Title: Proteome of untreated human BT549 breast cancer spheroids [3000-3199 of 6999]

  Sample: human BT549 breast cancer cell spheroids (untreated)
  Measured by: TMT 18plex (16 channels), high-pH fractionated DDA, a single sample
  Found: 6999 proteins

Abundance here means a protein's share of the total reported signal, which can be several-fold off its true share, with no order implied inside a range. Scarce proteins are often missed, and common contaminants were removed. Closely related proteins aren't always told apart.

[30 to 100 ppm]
gene	name
AAMP	Angio-associated migratory cell protein
AASDHPPT	L-aminoadipate-semialdehyde dehydrogenase-phosphopantetheinyl transferase
ABAT	4-aminobutyrate aminotransferase, mitochondrial
ABCB6	ATP-binding cassette sub-family B member 6
ACP1	Low molecular weight phosphotyrosine protein phosphatase
AGK	Acylglycerol kinase, mitochondrial
AGRN	Agrin
AGTRAP	Type-1 angiotensin II receptor-associated protein
AK6	Adenylate kinase isoenzyme 6
ANKLE2	Ankyrin repeat and LEM domain-containing protein 2
ANKMY2	Ankyrin repeat and MYND domain-containing protein 2
ANKRD17	Ankyrin repeat domain-containing protein 17
APIP	Methylthioribulose-1-phosphate dehydratase
APOBEC3B	DNA dC->dU-editing enzyme APOBEC-3B
ARHGEF12	Rho guanine nucleotide exchange factor 12
ARL6IP1	ADP-ribosylation factor-like protein 6-interacting protein 1
ATG9A	Autophagy-related protein 9A
BAZ2A	Bromodomain adjacent to zinc finger domain protein 2A
BCAS2	Pre-mRNA-splicing factor SPF27
BCKDHA	2-oxoisovalerate dehydrogenase subunit alpha, mitochondrial
BCL2L13	Bcl-2-like protein 13
BIN1	Myc box-dependent-interacting protein 1
BSDC1	BSD domain-containing protein 1
C6orf89	Bombesin receptor-activated protein C6orf89
C9orf78	Splicing factor C9orf78
CARD19	Caspase recruitment domain-containing protein 19
CDC16	Cell division cycle protein 16 homolog
CEP131	Centrosomal protein of 131 kDa
CFL2	Cofilin-2
CHAMP1	Chromosome alignment-maintaining phosphoprotein 1
CHD1	Chromodomain-helicase-DNA-binding protein 1
CHUK	Inhibitor of nuclear factor kappa-B kinase subunit alpha
CNN2	Calponin-2
COG4	Conserved oligomeric Golgi complex subunit 4
COG5	Conserved oligomeric Golgi complex subunit 5
COG7	Conserved oligomeric Golgi complex subunit 7
COG8	Conserved oligomeric Golgi complex subunit 8
COMMD4	COMM domain-containing protein 4
DCLK1	Serine/threonine-protein kinase DCLK1
DNAJB2	DnaJ homolog subfamily B member 2
DNAJB6	DnaJ homolog subfamily B member 6
DNPH1	5-hydroxymethyl-dUMP N-hydrolase
DPCD	Protein DPCD
EDEM3	ER degradation-enhancing alpha-mannosidase-like protein 3
EHBP1L1	EH domain-binding protein 1-like protein 1
EPN1	Epsin-1
ERH	Enhancer of rudimentary homolog
EXOSC2	Exosome complex component RRP4
FAM120C	Constitutive coactivator of PPAR-gamma-like protein 2
FANCI	Fanconi anemia group I protein
FASTKD5	FAST kinase domain-containing protein 5, mitochondrial
FAT1	Protocadherin Fat 1
FBLN1	(Bos taurus) similar to fibulin-1 C isoform 1
FCGRT	IgG receptor FcRn large subunit p51
FECH	Ferrochelatase, mitochondrial
FIP1L1	Pre-mRNA 3'-end-processing factor FIP1
FKBP7	Peptidyl-prolyl cis-trans isomerase FKBP7
FYTTD1	UAP56-interacting factor
GAK	Cyclin-G-associated kinase
GGT1	Glutathione hydrolase 1 proenzyme
GGT7	Glutathione hydrolase 7
GIT1	ARF GTPase-activating protein GIT1
GPHN	Gephyrin
GTF3C5	General transcription factor 3C polypeptide 5
H2AZ2	Histone H2A.V
HAGH	Hydroxyacylglutathione hydrolase, mitochondrial
HDGFL3	Hepatoma-derived growth factor-related protein 3
HDHD5	Haloacid dehalogenase-like hydrolase domain-containing 5
HERC5	E3 ISG15--protein ligase HERC5
HLA-B	HLA class I histocompatibility antigen, B alpha chain
HSDL1	Inactive hydroxysteroid dehydrogenase-like protein 1
IAH1	Isoamyl acetate-hydrolyzing esterase 1 homolog
KDSR	3-ketodihydrosphingosine reductase
KEAP1	Kelch-like ECH-associated protein 1
KIDINS220	Kinase D-interacting substrate of 220 kDa
KIF14	Kinesin-like protein KIF14
KIF23	Kinesin-like protein KIF23
LANCL2	LanC-like protein 2
LDLR	Low-density lipoprotein receptor
LIMS1	LIM and senescent cell antigen-like-containing domain protein 1
LSM3	U6 snRNA-associated Sm-like protein LSm3
LTN1	E3 ubiquitin-protein ligase listerin
LYPLAL1	Lysophospholipase-like protein 1
MAN2B1	Lysosomal alpha-mannosidase
MAP2K4	Dual specificity mitogen-activated protein kinase kinase 4
MAP4K5	Mitogen-activated protein kinase kinase kinase kinase 5
MGAT2	Alpha-1,6-mannosyl-glycoprotein 2-beta-N-acetylglucosaminyltransferase
MPP7	MAGUK p55 subfamily member 7
MRPL50	Large ribosomal subunit protein mL50
MRPS33	Small ribosomal subunit protein mS33
MTIF2	Translation initiation factor IF-2, mitochondrial
MVK	Mevalonate kinase
NAA35	N-alpha-acetyltransferase 35, NatC auxiliary subunit
NACC1	Nucleus accumbens-associated protein 1
NAPG	Gamma-soluble NSF attachment protein
NCAPD3	Condensin-2 complex subunit D3
NCBP3	Nuclear cap-binding protein subunit 3
NDUFB4	NADH dehydrogenase [ubiquinone] 1 beta subcomplex subunit 4
NECAP2	Adaptin ear-binding coat-associated protein 2
NEDD4L	E3 ubiquitin-protein ligase NEDD4-like
NELFA	Negative elongation factor A
NGLY1	Peptide-N(4)-(N-acetyl-beta-glucosaminyl)asparagine amidase
NIFK	MKI67 FHA domain-interacting nucleolar phosphoprotein
NIT1	Deaminated glutathione amidase
NOB1	RNA-binding protein NOB1
NOL10	Nucleolar protein 10
NOL9	Polynucleotide 5'-hydroxyl-kinase NOL9
NT5C	5'(3')-deoxyribonucleotidase, cytosolic type
NXN	Nucleoredoxin
OASL	2'-5'-oligoadenylate synthase-like protein
OSBPL3	Oxysterol-binding protein-related protein 3
PAK1IP1	p21-activated protein kinase-interacting protein 1
PDLIM7	PDZ and LIM domain protein 7
PDP1	[Pyruvate dehydrogenase [acetyl-transferring]]-phosphatase 1, mitochondrial
PEX16	Peroxisomal membrane protein PEX16
PGGT1B	Geranylgeranyl transferase type-1 subunit beta
PHF14	PHD finger protein 14
PLBD2	Putative phospholipase B-like 2
POLA2	DNA polymerase alpha subunit B
POLDIP2	Polymerase delta-interacting protein 2
PPM1A	Protein phosphatase 1A
PPP2R5A	Serine/threonine-protein phosphatase 2A 56 kDa regulatory subunit alpha isoform
PRC1	Protein regulator of cytokinesis 1
PRNP	Major prion protein
PRPF38B	Pre-mRNA-splicing factor 38B
PRPF39	Pre-mRNA-processing factor 39
PRPSAP1	Phosphoribosyl pyrophosphate synthase-associated protein 1
PSEN1	Presenilin-1
PSME4	Proteasome activator complex subunit 4
PSTPIP2	Proline-serine-threonine phosphatase-interacting protein 2
PTPN2	Tyrosine-protein phosphatase non-receptor type 2
PYCR3	Pyrroline-5-carboxylate reductase 3
QPCTL	Glutaminyl-peptide cyclotransferase-like protein
RAB11FIP1	Rab11 family-interacting protein 1
RAB27B	Ras-related protein Rab-27B
RAB5B	Ras-related protein Rab-5B
RALA	Ras-related protein Ral-A
RBM28	RNA-binding protein 28
RDH14	Retinol dehydrogenase 14
RHOG	Rho-related GTP-binding protein RhoG
RINT1	RAD50-interacting protein 1
RMC1	Regulator of MON1-CCZ1 complex
RNF113A	E3 ubiquitin-protein ligase RNF113A
RNPS1	RNA-binding protein with serine-rich domain 1
ROBO1	Roundabout homolog 1
RPAP1	RNA polymerase II-associated protein 1
RPS6KA1	Ribosomal protein S6 kinase alpha-1
RRM2B	Ribonucleoside-diphosphate reductase subunit M2 B
RTN3	Reticulon-3
RWDD1	RWD domain-containing protein 1
SAMD4B	Protein Smaug homolog 2
SEC24A	Protein transport protein Sec24A
SERINC3	Serine incorporator 3
SFSWAP	Splicing factor, suppressor of white-apricot homolog
SIRT1	NAD-dependent protein deacetylase sirtuin-1
SLC16A3	Monocarboxylate transporter 4
SLC25A10	Mitochondrial dicarboxylate carrier
SLC25A12	Electrogenic aspartate/glutamate antiporter SLC25A12, mitochondrial
SLC25A4	ADP/ATP translocase 1
SLC9A6	Sodium/hydrogen exchanger 6
SOX9	Transcription factor SOX-9
SRPK2	SRSF protein kinase 2
STAU2	Double-stranded RNA-binding protein Staufen homolog 2
STEAP3	Metalloreductase STEAP3
STRIP1	Striatin-interacting protein 1
TAGLN	Transgelin
TAP1	Antigen peptide transporter 1
TAPBP	Tapasin
TLK2	Serine/threonine-protein kinase tousled-like 2
TMA16	Translation machinery-associated protein 16
TMEM192	Transmembrane protein 192
TMEM230	Transmembrane protein 230
TMX2	Thioredoxin-related transmembrane protein 2
TNS3	Tensin-3
TOR1B	Torsin-1B
TPMT	Thiopurine S-methyltransferase
TPRKB	EKC/KEOPS complex subunit TPRKB
TRIM33	E3 ubiquitin-protein ligase TRIM33
TRMT1	tRNA (guanine(26)-N(2))-dimethyltransferase
TST	Thiosulfate sulfurtransferase
TTC4	Tetratricopeptide repeat protein 4
UBAC1	Ubiquitin-associated domain-containing protein 1
UFM1	Ubiquitin-fold modifier 1
UPF3B	Regulator of nonsense transcripts 3B
USP47	Ubiquitin carboxyl-terminal hydrolase 47
UTP6	U3 small nucleolar RNA-associated protein 6 homolog
VANGL1	Vang-like protein 1
VAV2	Guanine nucleotide exchange factor VAV2
VIPAS39	Spermatogenesis-defective protein 39 homolog
VPS36	Vacuolar protein-sorting-associated protein 36
VPS39	Vam6/Vps39-like protein
VPS41	Vacuolar protein sorting-associated protein 41 homolog
VTI1B	Vesicle transport through interaction with t-SNAREs homolog 1B
WAPL	Wings apart-like protein homolog
WDFY1	WD repeat and FYVE domain-containing protein 1
WIZ	Protein Wiz
YAP1	Transcriptional coactivator YAP1
YIPF3	Protein YIPF3
ZNF570	Zinc finger protein 570
ZNF830	Zinc finger protein 830